## Bos taurus SMPDL3A – Cyclic GMP-AMP phosphodiesterase SMPDL3A

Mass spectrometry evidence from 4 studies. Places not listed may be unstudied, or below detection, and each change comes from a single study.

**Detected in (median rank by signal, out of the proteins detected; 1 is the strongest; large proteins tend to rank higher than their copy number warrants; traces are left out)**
- rumen wall — rank 350 of 560 (1 study)
- liver — rank 480 of 720 (1 study)
- sperm — rank 1400 of 2100 (2 studies, 1200 to 1700)
- kidney — rank 3300 of 5200 (1 study)